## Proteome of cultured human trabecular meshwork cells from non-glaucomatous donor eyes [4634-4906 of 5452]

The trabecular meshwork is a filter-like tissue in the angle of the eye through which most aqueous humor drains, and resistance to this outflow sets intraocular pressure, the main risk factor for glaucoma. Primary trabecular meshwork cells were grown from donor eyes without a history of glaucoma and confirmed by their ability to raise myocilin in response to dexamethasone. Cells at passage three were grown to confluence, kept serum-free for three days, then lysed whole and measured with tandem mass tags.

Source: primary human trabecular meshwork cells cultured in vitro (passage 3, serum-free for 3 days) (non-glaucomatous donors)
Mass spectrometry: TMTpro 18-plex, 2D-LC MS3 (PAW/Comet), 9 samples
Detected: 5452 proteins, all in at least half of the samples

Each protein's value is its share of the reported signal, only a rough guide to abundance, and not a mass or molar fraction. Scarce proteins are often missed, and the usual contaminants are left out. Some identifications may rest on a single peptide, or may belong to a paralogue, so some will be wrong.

SETD7 (Histone-lysine N-methyltransferase SETD7): 6.2 ppm; NSUN4 (5-cytosine rRNA methyltransferase NSUN4): 6.2 ppm; GSDMD (Gasdermin-D): 6.2 ppm; LDAH (Lipid droplet-associated hydrolase): 6.2 ppm; NELFA (Negative elongation factor A): 6.2 ppm; ARL15 (ADP-ribosylation factor-like protein 15): 6.2 ppm; MXRA5 (Matrix-remodeling-associated protein 5): 6.2 ppm; ARIH2 (E3 ubiquitin-protein ligase ARIH2): 6.2 ppm; NDUFB11 (NADH dehydrogenase [ubiquinone] 1 beta subcomplex subunit 11, mitochondrial): 6.2 ppm; EMB (Embigin): 6.2 ppm; RBSN (Rabenosyn-5): 6.2 ppm; RBM15B (Putative RNA-binding protein 15B): 6.2 ppm; PEX2 (Peroxisome biogenesis factor 2): 6.2 ppm.
SNIP1 (Smad nuclear-interacting protein 1): 6.2 ppm; EFHD1 (EF-hand domain-containing protein D1): 6.1 ppm; APOBEC3F (DNA dC->dU-editing enzyme APOBEC-3F): 6.1 ppm; ZFYVE1 (Zinc finger FYVE domain-containing protein 1): 6.1 ppm; PHYHD1 (Phytanoyl-CoA dioxygenase domain-containing protein 1): 6.1 ppm; GLE1 (mRNA export factor GLE1): 6.1 ppm; COA5 (Cytochrome c oxidase assembly factor 5): 6.1 ppm; HAPLN1 (Hyaluronan and proteoglycan link protein 1): 6.1 ppm; DMAP1 (DNA methyltransferase 1-associated protein 1): 6.1 ppm; CFDP1 (Craniofacial development protein 1): 6.1 ppm; TMEM168 (Transmembrane protein 168): 6.1 ppm; ADO (2-aminoethanethiol dioxygenase): 6.1 ppm; TMEM129 (E3 ubiquitin-protein ligase TM129): 6.1 ppm.
DENND5A (DENN domain-containing protein 5A): 6 ppm; STAG2 (Cohesin subunit SA-2): 6 ppm; HSD17B8 ((3R)-3-hydroxyacyl-CoA dehydrogenase): 6 ppm; GHDC (GH3 domain-containing protein): 6 ppm; ABHD4 ((Lyso)-N-acylphosphatidylethanolamine lipase): 6 ppm; GATB (Glutamyl-tRNA(Gln) amidotransferase subunit B, mitochondrial): 6 ppm; MCM3AP (Germinal-center associated nuclear protein): 6 ppm; AMFR (E3 ubiquitin-protein ligase AMFR): 6 ppm; GGA2 (ADP-ribosylation factor-binding protein GGA2): 6 ppm; MAPK7 (Mitogen-activated protein kinase 7): 6 ppm; CDC42EP3 (Cdc42 effector protein 3): 6 ppm; CALCOCO1 (Calcium-binding and coiled-coil domain-containing protein 1): 6 ppm; RABEPK (Rab9 effector protein with kelch motifs): 6 ppm.
DFFA (DNA fragmentation factor subunit alpha): 6 ppm; DAB2IP (Disabled homolog 2-interacting protein): 6 ppm; OGFR (Opioid growth factor receptor): 6 ppm; DOCK6 (Dedicator of cytokinesis protein 6): 6 ppm; PCDHGB7 (Protocadherin gamma-B7): 5.9 ppm; IAH1 (Isoamyl acetate-hydrolyzing esterase 1 homolog): 5.9 ppm; POLD1 (DNA polymerase delta catalytic subunit): 5.9 ppm; NACC2 (Nucleus accumbens-associated protein 2): 5.9 ppm; ORM1 (Alpha-1-acid glycoprotein 1): 5.9 ppm; AAMP (Angio-associated migratory cell protein): 5.9 ppm; SPRYD3 (SPRY domain-containing protein 3): 5.9 ppm; TBX3 (T-box transcription factor TBX3): 5.9 ppm; TEAD1 (Transcriptional enhancer factor TEF-1): 5.9 ppm.
RNF40 (E3 ubiquitin-protein ligase BRE1B): 5.9 ppm; CSTF2T (Cleavage stimulation factor subunit 2 tau variant): 5.9 ppm; XPR1 (Solute carrier family 53 member 1): 5.9 ppm; SMG9 (Nonsense-mediated mRNA decay factor SMG9): 5.9 ppm; CWC15 (Spliceosome-associated protein CWC15 homolog): 5.9 ppm; MPP2 (MAGUK p55 subfamily member 2): 5.9 ppm; DYNLT1 (Dynein light chain Tctex-type 1): 5.9 ppm; POSTN (Periostin): 5.9 ppm; DDR1 (Epithelial discoidin domain-containing receptor 1): 5.8 ppm; AKAP13 (A-kinase anchor protein 13): 5.8 ppm; FAM8A1 (Protein FAM8A1): 5.8 ppm; FAM98B (Protein FAM98B): 5.8 ppm; NDUFB8 (NADH dehydrogenase [ubiquinone] 1 beta subcomplex subunit 8, mitochondrial): 5.8 ppm.
POMGNT1 (Protein O-linked-mannose beta-1,2-N-acetylglucosaminyltransferase 1): 5.8 ppm; SRGAP1 (SLIT-ROBO Rho GTPase-activating protein 1): 5.8 ppm; PPP4R1 (Serine/threonine-protein phosphatase 4 regulatory subunit 1): 5.8 ppm; TMTC1 (Protein O-mannosyl-transferase TMTC1): 5.8 ppm; LRRC32 (Transforming growth factor beta activator LRRC32): 5.8 ppm; LACC1 (Purine nucleoside phosphorylase LACC1): 5.8 ppm; CTH (Cystathionine gamma-lyase): 5.8 ppm; ZNF888 (Zinc finger protein 888): 5.8 ppm; SCLY (Selenocysteine lyase): 5.8 ppm; TRIM2 (Tripartite motif-containing protein 2): 5.8 ppm; GNAI1 (Guanine nucleotide-binding protein G(i) subunit alpha-1): 5.8 ppm; RDH5 (Retinol dehydrogenase 5): 5.7 ppm; CHMP4A (Charged multivesicular body protein 4a): 5.7 ppm.
SOD3 (Extracellular superoxide dismutase [Cu-Zn]): 5.7 ppm; TERF2IP (Telomeric repeat-binding factor 2-interacting protein 1): 5.7 ppm; ELOA (Elongin-A): 5.7 ppm; PRSS12 (Neurotrypsin): 5.7 ppm; MRI1 (Methylthioribose-1-phosphate isomerase): 5.7 ppm; CHPF2 (Chondroitin sulfate glucuronyltransferase): 5.7 ppm; SNX25 (Sorting nexin-25): 5.7 ppm; GPHN (Gephyrin): 5.7 ppm; PEX5 (Peroxisomal targeting signal 1 receptor): 5.6 ppm; TARBP2 (RISC-loading complex subunit TARBP2): 5.6 ppm; TMEM131 (Transmembrane protein 131): 5.6 ppm; TAF1C (TATA box-binding protein-associated factor RNA polymerase I subunit C): 5.6 ppm; DDX10 (Probable ATP-dependent RNA helicase DDX10): 5.6 ppm.
IPO8 (Importin-8): 5.6 ppm; NAB2 (NGFI-A-binding protein 2): 5.6 ppm; IWS1 (Protein IWS1 homolog): 5.6 ppm; RAP2A (Ras-related protein Rap-2a): 5.6 ppm; RAVER1 (Ribonucleoprotein PTB-binding 1): 5.5 ppm; TDRD3 (Tudor domain-containing protein 3): 5.5 ppm; MAN2C1 (Alpha-mannosidase 2C1): 5.5 ppm; MPHOSPH8 (M-phase phosphoprotein 8): 5.5 ppm; JPH2 (Junctophilin-2): 5.5 ppm; DNAJC21 (DnaJ homolog subfamily C member 21): 5.5 ppm; THNSL1 (Threonine synthase-like 1): 5.5 ppm; KIF13B (Kinesin-like protein KIF13B): 5.5 ppm; HFE (Hereditary hemochromatosis protein): 5.5 ppm.
ADAM15 (Disintegrin and metalloproteinase domain-containing protein 15): 5.5 ppm; ABCC5 (ATP-binding cassette sub-family C member 5): 5.5 ppm; AKTIP (AKT-interacting protein): 5.5 ppm; GAMT (Guanidinoacetate N-methyltransferase): 5.5 ppm; POMGNT2 (Protein O-linked-mannose beta-1,4-N-acetylglucosaminyltransferase 2): 5.5 ppm; CNTNAP3 (Contactin-associated protein-like 3): 5.5 ppm; TTC8 (Tetratricopeptide repeat protein 8): 5.5 ppm; SLC27A3 (Long-chain fatty acid transport protein 3): 5.5 ppm; RPP21 (Ribonuclease P protein subunit p21): 5.5 ppm; LYRM1 (LYR motif-containing protein 1): 5.5 ppm; LARP6 (La-related protein 6): 5.4 ppm; WNT5A (Protein Wnt-5a): 5.4 ppm; GTF2H2 (General transcription factor IIH subunit 2): 5.4 ppm.
GAS6 (Growth arrest-specific protein 6): 5.4 ppm; CSNK1E (Casein kinase I isoform epsilon): 5.4 ppm; SC5D (Lathosterol oxidase): 5.4 ppm; PSMB9 (Proteasome subunit beta type-9): 5.4 ppm; NDUFAF3 (NADH dehydrogenase [ubiquinone] 1 alpha subcomplex assembly factor 3): 5.4 ppm; PARD3 (Partitioning defective 3 homolog): 5.4 ppm; SLC1A4 (Neutral amino acid transporter A): 5.4 ppm; HGSNAT (Heparan-alpha-glucosaminide N-acetyltransferase): 5.4 ppm; UTP25 (U3 small nucleolar RNA-associated protein 25 homolog): 5.4 ppm; WDR35 (WD repeat-containing protein 35): 5.4 ppm; TIMM29 (Mitochondrial import inner membrane translocase subunit Tim29): 5.4 ppm; LIG4 (DNA ligase 4): 5.4 ppm; CDNF (Cerebral dopamine neurotrophic factor): 5.3 ppm.
SRR (Serine racemase): 5.3 ppm; CYTH3 (Cytohesin-3): 5.3 ppm; RBBP6 (E3 ubiquitin-protein ligase RBBP6): 5.3 ppm; DNAJC2 (DnaJ homolog subfamily C member 2): 5.3 ppm; RIC1 (Guanine nucleotide exchange factor subunit RIC1): 5.3 ppm; IRF3 (Interferon regulatory factor 3): 5.3 ppm; RPS6KB1 (Ribosomal protein S6 kinase beta-1): 5.3 ppm; RBM12B (RNA-binding protein 12B): 5.3 ppm; NOMO2 (BOS complex subunit NOMO2): 5.2 ppm; DGCR8 (Microprocessor complex subunit DGCR8): 5.2 ppm; APOBEC3G (DNA dC->dU-editing enzyme APOBEC-3G): 5.2 ppm; PCDHGC3 (Protocadherin gamma-C3): 5.2 ppm; SDC3 (Syndecan-3): 5.2 ppm.
ZFYVE9 (Zinc finger FYVE domain-containing protein 9): 5.2 ppm; UBE3B (Ubiquitin-protein ligase E3B): 5.2 ppm; RSF1 (Remodeling and spacing factor 1): 5.2 ppm; LRP5 (Low-density lipoprotein receptor-related protein 5): 5.2 ppm; ACAD10 (Acyl-CoA dehydrogenase family member 10): 5.2 ppm; CTIF (CBP80/20-dependent translation initiation factor): 5.2 ppm; NR2C2 (Nuclear receptor subfamily 2 group C member 2): 5.2 ppm; SLC2A3 (Solute carrier family 2, facilitated glucose transporter member 3): 5.2 ppm; ZNF598 (E3 ubiquitin-protein ligase ZNF598): 5.1 ppm; NUDCD2 (NudC domain-containing protein 2): 5.1 ppm; DPCD (Protein DPCD): 5.1 ppm; P4HA3 (Prolyl 4-hydroxylase subunit alpha-3): 5.1 ppm; C1GALT1 (Glycoprotein-N-acetylgalactosamine 3-beta-galactosyltransferase 1): 5.1 ppm.
CHUK (Inhibitor of nuclear factor kappa-B kinase subunit alpha): 5.1 ppm; DGAT1 (Diacylglycerol O-acyltransferase 1): 5.1 ppm; RAB3A (Ras-related protein Rab-3A): 5.1 ppm; NSD3 (Histone-lysine N-methyltransferase NSD3): 5.1 ppm; MCOLN3 (Mucolipin-3): 5.1 ppm; PPP3R1 (Calcineurin subunit B type 1): 5.1 ppm; PNPO (Pyridoxine-5'-phosphate oxidase): 5.1 ppm; CIAO1 (Probable cytosolic iron-sulfur protein assembly protein CIAO1): 5.1 ppm; FGFR2 (Fibroblast growth factor receptor 2): 5.1 ppm; TOP3B (DNA topoisomerase 3-beta-1): 5 ppm; SLC25A19 (Mitochondrial thiamine pyrophosphate carrier): 5 ppm; SYT11 (Synaptotagmin-11): 5 ppm; ECM1 (Extracellular matrix protein 1): 5 ppm.
AMOTL1 (Angiomotin-like protein 1): 5 ppm; TM7SF3 (Transmembrane 7 superfamily member 3): 5 ppm; SLC5A3 (Sodium/myo-inositol cotransporter): 5 ppm; CNPY4 (Protein canopy homolog 4): 5 ppm; FABP4 (Fatty acid-binding protein, adipocyte): 4.9 ppm; GNAZ (Guanine nucleotide-binding protein G(z) subunit alpha): 4.9 ppm; ZFYVE26 (Zinc finger FYVE domain-containing protein 26): 4.9 ppm; OPLAH (5-oxoprolinase): 4.9 ppm; KLC4 (Kinesin light chain 4): 4.9 ppm; GNPTG (N-acetylglucosamine-1-phosphotransferase subunit gamma): 4.9 ppm; ST3GAL5 (Lactosylceramide alpha-2,3-sialyltransferase): 4.9 ppm; FAM120B (Constitutive coactivator of peroxisome proliferator-activated receptor gamma): 4.9 ppm; LUC7L (Putative RNA-binding protein Luc7-like 1): 4.9 ppm.
LDHD (Probable D-lactate dehydrogenase, mitochondrial): 4.9 ppm; SLC12A6 (Solute carrier family 12 member 6): 4.9 ppm; CANT1 (Soluble calcium-activated nucleotidase 1): 4.9 ppm; AMDHD2 (N-acetylglucosamine-6-phosphate deacetylase): 4.9 ppm; DVL2 (Segment polarity protein dishevelled homolog DVL-2): 4.9 ppm; IFT140 (Intraflagellar transport protein 140 homolog): 4.9 ppm; NECAP1 (Adaptin ear-binding coat-associated protein 1): 4.9 ppm; DENND2A (DENN domain-containing protein 2A): 4.8 ppm; ABI3BP (Target of Nesh-SH3): 4.8 ppm; MTNAP1 (Mitochondrial nucleoid-associated protein 1): 4.8 ppm; NKTR (NK-tumor recognition protein): 4.8 ppm; PRKAR1B (cAMP-dependent protein kinase type I-beta regulatory subunit): 4.8 ppm; PCID2 (PCI domain-containing protein 2): 4.8 ppm.
MIB1 (E3 ubiquitin-protein ligase MIB1): 4.8 ppm; CALCOCO2 (Calcium-binding and coiled-coil domain-containing protein 2): 4.8 ppm; RNF31 (E3 ubiquitin-protein ligase RNF31): 4.8 ppm; RETREG3 (Reticulophagy regulator 3): 4.8 ppm; FAM53C (Protein FAM53C): 4.8 ppm; GPRC5C (G-protein coupled receptor family C group 5 member C): 4.8 ppm; TAF6L (TAF6-like RNA polymerase II p300/CBP-associated factor-associated factor 65 kDa subunit 6L): 4.8 ppm; ANAPC4 (Anaphase-promoting complex subunit 4): 4.8 ppm; CENPV (Centromere protein V): 4.8 ppm; LONP2 (Lon protease homolog 2, peroxisomal): 4.7 ppm; PHF6 (PHD finger protein 6): 4.7 ppm; SHPK (Sedoheptulokinase): 4.7 ppm; TRMT6 (tRNA (adenine(58)-N(1))-methyltransferase non-catalytic subunit TRM6): 4.7 ppm.
SLC25A16 (Solute carrier family 25 member 16): 4.7 ppm; ZMYM4 (Zinc finger MYM-type protein 4): 4.7 ppm; POM121C (Nuclear envelope pore membrane protein POM 121C): 4.7 ppm; UGCG (Ceramide glucosyltransferase): 4.7 ppm; VPS28 (Vacuolar protein sorting-associated protein 28 homolog): 4.7 ppm; BTN2A1 (Butyrophilin subfamily 2 member A1): 4.7 ppm; GNA12 (Guanine nucleotide-binding protein subunit alpha-12): 4.7 ppm; NEDD1 (Protein NEDD1): 4.7 ppm; PRORP (Mitochondrial ribonuclease P catalytic subunit): 4.7 ppm; TCF20 (Transcription factor 20): 4.7 ppm; ZSWIM8 (Zinc finger SWIM domain-containing protein 8): 4.6 ppm; SCAMP2 (Secretory carrier-associated membrane protein 2): 4.6 ppm; INTS1 (Integrator complex subunit 1): 4.6 ppm.
BIRC2 (Baculoviral IAP repeat-containing protein 2): 4.6 ppm; SF3B5 (Splicing factor 3B subunit 5): 4.6 ppm; TTF2 (Transcription termination factor 2): 4.6 ppm; DDX20 (Probable ATP-dependent RNA helicase DDX20): 4.6 ppm; TRMT61A (tRNA (adenine(58)-N(1))-methyltransferase catalytic subunit TRMT61A): 4.6 ppm; DDX52 (Probable ATP-dependent RNA helicase DDX52): 4.6 ppm; PSMB10 (Proteasome subunit beta type-10): 4.6 ppm; GCNT1 (Beta-1,3-galactosyl-O-glycosyl-glycoprotein beta-1,6-N-acetylglucosaminyltransferase): 4.6 ppm; AMIGO2 (Amphoterin-induced protein 2): 4.6 ppm; UTP6 (U3 small nucleolar RNA-associated protein 6 homolog): 4.6 ppm; ZC3H13 (Zinc finger CCCH domain-containing protein 13): 4.6 ppm; WIPF2 (WAS/WASL-interacting protein family member 2): 4.6 ppm; FAM98C (Protein FAM98C): 4.6 ppm.
ATE1 (Arginyl-tRNA--protein transferase 1): 4.5 ppm; MACO1 (Macoilin): 4.5 ppm; CEP290 (Centrosomal protein of 290 kDa): 4.5 ppm; FER (Tyrosine-protein kinase Fer): 4.5 ppm; MIGA1 (Mitoguardin 1): 4.5 ppm; OFD1 (Centriole and centriolar satellite protein OFD1): 4.5 ppm; ECT2L (Epithelial cell-transforming sequence 2 oncogene-like): 4.5 ppm; UEVLD (Ubiquitin-conjugating enzyme E2 variant 3): 4.5 ppm; TGFB2 (Transforming growth factor beta-2 proprotein): 4.5 ppm; AAMDC (Mth938 domain-containing protein): 4.5 ppm; NOL8 (Nucleolar protein 8): 4.5 ppm; KIAA0319L (Dyslexia-associated protein KIAA0319-like protein): 4.5 ppm; MLST8 (Target of rapamycin complex subunit LST8): 4.5 ppm.
HMG20A (High mobility group protein 20A): 4.5 ppm; CAPN7 (Calpain-7): 4.4 ppm; RILPL1 (RILP-like protein 1): 4.4 ppm; DDX51 (ATP-dependent RNA helicase DDX51): 4.4 ppm; PSEN2 (Presenilin-2): 4.4 ppm; ABL1 (Tyrosine-protein kinase ABL1): 4.4 ppm; TBC1D17 (TBC1 domain family member 17): 4.4 ppm; DNAJC9 (DnaJ homolog subfamily C member 9): 4.4 ppm; MDK (Midkine): 4.4 ppm; OSCP1 (Protein OSCP1): 4.4 ppm; NAXD (ATP-dependent (S)-NAD(P)H-hydrate dehydratase): 4.4 ppm; SLU7 (Pre-mRNA-splicing factor SLU7): 4.4 ppm; CHCHD2P9 (Putative coiled-coil-helix-coiled-coil-helix domain-containing protein CHCHD2P9, mitochondrial): 4.4 ppm.
CCDC137 (Coiled-coil domain-containing protein 137): 4.4 ppm; TEAD3 (Transcriptional enhancer factor TEF-5): 4.4 ppm; FAM118B (Protein FAM118B): 4.4 ppm; IGBP1 (Immunoglobulin-binding protein 1): 4.4 ppm; MNAT1 (CDK-activating kinase assembly factor MAT1): 4.4 ppm; FADS3 (Fatty acid desaturase 3): 4.3 ppm; MIDEAS (Mitotic deacetylase-associated SANT domain protein): 4.3 ppm; PLA2R1 (Secretory phospholipase A2 receptor): 4.3 ppm; SFXN4 (Sideroflexin-4): 4.3 ppm; TNRC6B (Trinucleotide repeat-containing gene 6B protein): 4.3 ppm; HERC1 (Probable E3 ubiquitin-protein ligase HERC1): 4.3 ppm; BMPR2 (Bone morphogenetic protein receptor type-2): 4.3 ppm; MED27 (Mediator of RNA polymerase II transcription subunit 27): 4.3 ppm.